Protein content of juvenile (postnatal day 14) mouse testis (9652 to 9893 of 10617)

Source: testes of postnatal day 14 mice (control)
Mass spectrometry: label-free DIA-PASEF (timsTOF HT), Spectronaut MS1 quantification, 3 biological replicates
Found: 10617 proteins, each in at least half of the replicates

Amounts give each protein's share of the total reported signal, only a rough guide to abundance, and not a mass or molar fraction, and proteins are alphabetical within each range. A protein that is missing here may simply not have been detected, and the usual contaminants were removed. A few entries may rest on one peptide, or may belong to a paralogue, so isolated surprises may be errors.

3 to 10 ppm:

| Gene name | Name |
| --- | --- |
| 9430015G10Rik | RIKEN cDNA 9430015G10 gene |
| 9430038I01Rik | Uncharacterized protein C10orf143 homolog |
| 9930021J03Rik | RIKEN cDNA 9930021J03 gene |
| Abcc10 | ATP-binding cassette sub-family C member 10 |
| Abcc5 | ATP-binding cassette sub-family C member 5 |
| Acp5 | Tartrate-resistant acid phosphatase type 5 |
| Acvr1b | Activin receptor type-1B |
| Adcy3 | Adenylate cyclase type 3 |
| Add2 | Beta-adducin |
| Adnp2 | Activity-dependent neuroprotector homeobox protein 2 |
| Ano8 | Anoctamin-8 |
| Anxa9 | Annexin A9 |
| Apbb1ip | Amyloid beta A4 precursor protein-binding family B member 1-interacting protein |
| Atg4c | Cysteine protease ATG4C |
| Atxn7l3 | Ataxin-7-like protein 3 |
| AW551984 | Expressed sequence AW551984 |
| B3GNT2 | N-acetyllactosaminide beta-1,3-N-acetylglucosaminyltransferase 2 |
| Boc | Brother of CDO |
| Brd8dc | BRD8 domain-containing |
| Brme1 | Break repair meiotic recombinase recruitment factor 1 |
| Btbd8 | BTB/POZ domain-containing protein 8 |
| C1qtnf7 | Complement C1q tumor necrosis factor-related protein 7 |
| C2cd3 | C2 domain-containing protein 3 |
| Casd1 | N-acetylneuraminate (7)9-O-acetyltransferase |
| Casp8ap2 | CASP8-associated protein 2 |
| Ccdc136 | Coiled-coil domain-containing protein 136 |
| Cdadc1 | Cytidine and dCMP deaminase domain-containing protein 1 |
| Cdyl2 | Chromodomain Y-like protein 2 |
| Cebpzos | Protein CEBPZOS |
| Cenpj | Centromere protein J |
| Cep44 | Centrosomal protein of 44 kDa |
| Cep57 | Centrosomal protein of 57 kDa |
| Cep63 | Centrosomal protein of 63 kDa |
| Clcn4 | H(+)/Cl(-) exchange transporter 4 |
| Cldn3 | Claudin-3 |
| Cox16 | Cytochrome c oxidase assembly protein COX16 homolog, mitochondrial |
| Crygc | Gamma-crystallin C |
| Ctdnep1 | CTD nuclear envelope phosphatase 1 |
| Cyb561d2 | Transmembrane reductase CYB561D2 |
| Daam1 | Disheveled-associated activator of morphogenesis 1 |
| Dapk1 | Death-associated protein kinase 1 |
| Dnaaf6 | Dynein axonemal assembly factor 6 |
| Dnajc27 | DnaJ homolog subfamily C member 27 |
| Dnlz | DNL-type zinc finger protein |
| Dolk | Dolichol kinase |
| Dolpp1 | Dolichyldiphosphatase 1 |
| Dspp | Dentin sialophosphoprotein |
| Dusp15 | Dual specificity protein phosphatase 15 |
| Dysf | Dysferlin |
| Efna2 | Ephrin-A2 |
| Entpd4 | Ectonucleoside triphosphate diphosphohydrolase 4 |
| Epb41l4b | Band 4.1-like protein 4B |
| Esco1 | N-acetyltransferase ESCO1 |
| Fan1 | Fanconi-associated nuclease 1 |
| Fbp2 | Fructose-1,6-bisphosphatase isozyme 2 |
| Fbxo45 | F-box/SPRY domain-containing protein 1 |
| Fgfrl1 | Fibroblast growth factor receptor-like 1 |
| Figla | Factor in the germline alpha |
| Fitm2 | Acyl-coenzyme A diphosphatase FITM2 |
| Flt1 | Vascular endothelial growth factor receptor 1 |
| Fuom | Fucose mutarotase |
| Gem | GTP-binding protein GEM |
| Ggt7 | Glutathione hydrolase 7 |
| Glycam1 | Glycosylation-dependent cell adhesion molecule 1 |
| Gm15023 | Predicted gene 15023 |
| Gm28778 | ORM1-like protein 1 |
| Gm32717 | Predicted gene, 32717 |
| Gm43738 | Predicted gene 43738 |
| Gnl3l | Guanine nucleotide-binding protein-like 3-like protein |
| Gpr180 | Integral membrane protein GPR180 |
| Gpr4 | G-protein coupled receptor 4 |
| Gramd1c | Protein Aster-C |
| H2bw2 | H2B.W histone 2 |
| Habp2 | Factor VII-activating protease |
| Hecw2 | E3 ubiquitin-protein ligase HECW2 |
| Helq | Helicase POLQ-like |
| Herc3 | Hect domain and RLD 3 |
| Hes1 | Transcription factor HES-1 |
| Hipk1 | Homeodomain-interacting protein kinase 1 |
| Hmcn2 | Hemicentin-2 |
| Hps4 | BLOC-3 complex member HPS4 |
| Icam2 | Intercellular adhesion molecule 2 |
| Ifi203 | Interferon-activable protein 203 |
| Ifrd2 | Interferon-related developmental regulator 2 |
| Ighv1-5 | Immunoglobulin heavy variable V1-5 |
| Ighv4-1 | Immunoglobulin heavy variable 4-1 |
| Ighv6-3 | Immunoglobulin heavy variable 6-3 |
| Igkv12-38 | Immunoglobulin kappa chain variable 12-38 |
| Igkv3-7 | Immunoglobulin kappa variable 3-7 |
| Inca1 | Protein INCA1 |
| Ippk | Inositol-pentakisphosphate 2-kinase |
| Iqgap3 | IQ motif-containing GTPase-activating protein 3 |
| Irf9 | Interferon regulatory factor 9 |
| Irgm2 | Immunity-related GTPase family M protein 2 |
| Isg15 | Ubiquitin-like protein ISG15 |
| Itga4 | Integrin alpha-4 |
| Itprip | Inositol 1,4,5-trisphosphate receptor-interacting protein |
| Jmjd8 | JmjC domain-containing protein 8 |
| Kansl1l | KAT8 regulatory NSL complex subunit 1-like protein |
| Katnbl1 | KATNB1-like protein 1 |
| Kcnh2 | Voltage-gated inwardly rectifying potassium channel KCNH2 |
| Kctd1 | BTB/POZ domain-containing protein KCTD1 |
| Kctd13 | BTB/POZ domain-containing adapter for CUL3-mediated RhoA degradation protein 1 |
| Kif18b | Kinesin-like protein KIF18B |
| Klhl13 | Kelch-like protein 13 |
| Lhcgr | Lutropin-choriogonadotropic hormone receptor |
| Lmbr1 | Limb region 1 protein |
| Lnx2 | Ligand of Numb protein X 2 |
| Lpgat1 | Acyl-CoA:lysophosphatidylglycerol acyltransferase 1 |
| Lrrc20 | Leucine-rich repeat-containing protein 20 |
| Lrrc25 | Leucine-rich repeat-containing protein 25 |
| Maml1 | Mastermind-like protein 1 |
| Mapk6 | Mitogen-activated protein kinase 6 |
| Mdh1b | Putative malate dehydrogenase 1B |
| Mfsd1 | Lysosomal dipeptide transporter MFSD1 |
| Miox | Inositol oxygenase |
| Mnt | Max-binding protein MNT |
| Moap1 | Modulator of apoptosis 1 |
| Morc2b | ATPase MORC2B |
| Mrgprf | Mas-related G-protein coupled receptor member F |
| Msl1 | Male-specific lethal 1 homolog |
| Mul1 | Mitochondrial ubiquitin ligase activator of NFKB 1 |
| Mus81 | Structure-specific endonuclease subunit MUS81 |
| Myl1 | Myosin light chain 1/3, skeletal muscle isoform |
| Myo16 | Unconventional myosin-XVI |
| Myo19 | Unconventional myosin-XIX |
| Nkiras1 | NF-kappa-B inhibitor-interacting Ras-like protein 1 |
| Nmnat1 | Nicotinamide/nicotinic acid mononucleotide adenylyltransferase 1 |
| Nudt6 | Nucleoside diphosphate-linked moiety X motif 6 |
| Oaf | Out at first protein homolog |
| Olfm1 | Noelin |
| Omp | Olfactory marker protein |
| Osmr | Oncostatin-M-specific receptor subunit beta |
| Osr1 | Protein odd-skipped-related 1 |
| Pabir2 | PABIR family member 2 |
| Pcp4 | Calmodulin regulator protein PCP4 |
| Pdss1 | All trans-polyprenyl-diphosphate synthase PDSS1 |
| Pdzrn3 | E3 ubiquitin-protein ligase PDZRN3 |
| Pign | GPI ethanolamine phosphate transferase 1 |
| Plxna3 | Plexin-A3 |
| Pnma1 | Paraneoplastic antigen Ma1 homolog |
| Pomt1 | Protein O-mannosyl-transferase 1 |
| Pou6f1 | POU domain, class 6, transcription factor 1 |
| Pradc1 | Protease-associated domain-containing protein 1 |
| Prdm4 | PR domain zinc finger protein 4 |
| Prkd2 | Serine/threonine-protein kinase D2 |
| Ptchd3 | Patched domain-containing protein 3 |
| Ptprr | Receptor-type tyrosine-protein phosphatase R |
| Ptprv | Receptor-type tyrosine-protein phosphatase V |
| Pxylp1 | 2-phosphoxylose phosphatase 1 |
| Q8K207 | Uncharacterized protein C1orf21 homolog |
| Rad51b | DNA repair protein RAD51 homolog 2 |
| Rangrf | Ran guanine nucleotide release factor |
| Rassf7 | Ras association domain-containing protein 7 |
| Rbm48 | RNA-binding protein 48 |
| Rev1 | DNA repair protein REV1 |
| Rfx7 | DNA-binding protein RFX7 |
| Rgs17 | Regulator of G-protein signaling 17 |
| Rhbdd1 | Rhomboid-related protein 4 |
| Rhou | Rho-related GTP-binding protein RhoU |
| Ric3 | Protein RIC-3 |
| Rilp | Rab-interacting lysosomal protein |
| Rnf19a | E3 ubiquitin-protein ligase RNF19A |
| Robo1 | Roundabout homolog 1 |
| Rpf1 | Ribosome production factor 1 |
| Rsbn1l | Round spermatid basic protein 1-like |
| Sanbr | SANT and BTB domain regulator of class switch recombination |
| Sav1 | Protein salvador homolog 1 |
| Scoc | Short coiled-coil protein |
| Senp2 | Sentrin-specific protease 2 |
| Sergef | Secretion-regulating guanine nucleotide exchange factor |
| Sh2b2 | SH2B adapter protein 2 |
| Sh2d3c | SH2 domain-containing protein 3C |
| Sinhcaf | SIN3-HDAC complex-associated factor |
| Six5 | Homeobox protein SIX5 |
| Ski | Ski oncogene |
| Slc1a3 | Excitatory amino acid transporter 1 |
| Slc25a32 | Solute carrier family 25 member 32 |
| Slc30a6 | Zinc transporter 6 |
| Slc35a1 | CMP-sialic acid transporter |
| Slc35a2 | UDP-galactose translocator |
| Slc36a1 | Proton-coupled amino acid transporter 1 |
| Slc8a2 | Sodium/calcium exchanger 2 |
| Smdt1 | Essential MCU regulator, mitochondrial |
| Socs7 | Suppressor of cytokine signaling 7 |
| Spag16 | Sperm-associated antigen 16 protein |
| Spata2 | Spermatogenesis-associated protein 2 |
| Spink2 | Serine protease inhibitor Kazal-type 2 |
| Spon1 | Spondin-1 |
| Srd5a3 | Polyprenal reductase |
| Ssbp4 | Single stranded DNA-binding protein 4 |
| Stard13 | StAR-related lipid transfer protein 13 |
| Stbd1 | Starch-binding domain-containing protein 1 |
| Stk32c | Serine/threonine-protein kinase 32C |
| Stx3 | Syntaxin-3 |
| Sybu | Syntabulin |
| Syde1 | Rho GTPase-activating protein SYDE1 |
| Tap2 | Antigen peptide transporter 2 |
| Tceanc2 | Transcription elongation factor A N-terminal and central domain-containing protein 2 |
| Tgif1 | Homeobox protein TGIF1 |
| Thap1 | THAP domain-containing protein 1 |
| Tmbim1 | Protein lifeguard 3 |
| Tmco6 | Transmembrane and coiled-coil domain-containing protein 6 |
| Tmem186 | Transmembrane protein 186 |
| Tmem50b | Transmembrane protein 50B |
| Tnfaip3 | Tumor necrosis factor alpha-induced protein 3 |
| Traf3 | TNF receptor-associated factor 3 |
| Tsga8 | Testis-specific gene A8 protein |
| Tspan33 | Tetraspanin-33 |
| Ttc22 | Tetratricopeptide repeat protein 22 |
| Ube2e2 | Ubiquitin-conjugating enzyme E2 E2 |
| Ubn1 | Ubinuclein-1 |
| Ugcg | Ceramide glucosyltransferase |
| Unc93b1 | Protein unc-93 homolog B1 |
| Usp45 | Ubiquitin carboxyl-terminal hydrolase 45 |
| Usp6nl | USP6 N-terminal-like protein |
| Wdr25 | WD repeat-containing protein 25 |
| Wipf1 | WAS/WASL-interacting protein family member 1 |
| Wsb2 | WD repeat and SOCS box-containing protein 2 |
| Xaf1 | XIAP-associated factor 1 |
| Xrcc3 | DNA repair protein XRCC3 |
| Ydjc | Carbohydrate deacetylase |
| Yipf6 | Protein YIPF6 |
| Zdhhc17 | Palmitoyltransferase ZDHHC17 |
| Zdhhc2 | Palmitoyltransferase ZDHHC2 |
| Zfp273 | Zinc finger protein 273 |
| Zfp64 | Zinc finger protein 64 |
| Zfp688 | Zinc finger protein 688 |
| Zfp84 | Zinc finger protein 84 |
| Zfp871 | Zinc finger protein 871 |
| Zfp984 | Zinc finger protein 984 |
| Zkscan8 | Zinc finger with KRAB and SCAN domains 8 |
| Zmat5 | Zinc finger matrin-type protein 5 |
| Zmynd11 | Zinc finger MYND domain-containing protein 11 |
| Znf414 | Zinc finger protein 414 |
| Znf574 | Zinc finger protein 574 |
| Znf579 | Zinc finger protein 579 |
| Znf580 | Zinc finger protein 580 |
| Znf638 | Zinc finger protein 638 |
| Znf703 | Zinc finger protein 703 |
| Znf740 | Zinc finger protein 740 |
| Zscan18 | Zinc finger and SCAN domain-containing 18 |